## Cd226 – CD226 antigen in Mus musculus

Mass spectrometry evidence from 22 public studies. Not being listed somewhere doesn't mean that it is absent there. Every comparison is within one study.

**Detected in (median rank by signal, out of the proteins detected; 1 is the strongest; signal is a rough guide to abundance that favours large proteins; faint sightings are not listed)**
• γδT17 cells | rank 2400 of 6100 (1 study)
• CD8+ T cells | rank 3300 of 7000 (8 studies, middle half 2000 to 4200)
• cytotoxic T cells | rank 3400 of 6000 (2 studies, 3300 to 3500)
• CD4+ T cells | rank 4300 of 7400 (3 studies, 3300 to 4800)
• spleen | rank 5300 of 8300 (3 studies, 5200 to 5400)
• T cells | rank 5100 of 7400 (1 study)

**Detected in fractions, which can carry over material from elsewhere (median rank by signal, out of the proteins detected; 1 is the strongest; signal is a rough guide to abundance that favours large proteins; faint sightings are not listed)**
• induced regulatory T cells, cell surface | rank 450 of 2400 (1 study)
• T-cell blasts, exosomes | rank 590 of 3100 (1 study)
• T-cell blasts, T-cell immunological synaptosomes | rank 690 of 3300 (1 study)

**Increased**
• Ant2 knockout vs wild type, in CD8 T cells from spleen of mice: quantified only in Ant2 knockout (n=5)
• CD3/CD28 stimulation for 48 h vs not stimulated, Foxk1 knockout, in CD8+ T cells from wild-type mice: 2.4-fold (n=4)

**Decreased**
• SGC-0946 vs DMSO, in mouse CD8 T cells activated and expanded in culture for 8 days: 2.1-fold (n=4)
• IL-1β and IL-23 (psoriatic) vs IL-7 alone (homeostatic), in in vitro-expanded IL-17-producing γδ T cells from mouse lymph nodes: 1.6-fold (n=12)

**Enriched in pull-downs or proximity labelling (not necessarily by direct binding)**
• lock-HRP conjugate vs unlinked lock and HRP mixture, on pMHC N4 probes, in streptavidin pull-downs of biotin-tagged proteins from OT-1 CD8+ T cells on DNA tension probe surfaces presenting pMHC N4: 4.9-fold (n=3)

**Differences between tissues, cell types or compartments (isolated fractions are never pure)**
• TIS vs parental cell lysate, in Mus musculus T-cell blasts: 87-fold higher (n=3)
• exosomes vs parental cell lysate, in Mus musculus T-cell blasts: 190-fold higher (n=3)
• TIS vs parental cell lysate, in Mus musculus T-cell blasts: 140-fold higher (n=3)
• exosomes vs parental cell lysate, in Mus musculus T-cell blasts: 55-fold higher (n=3)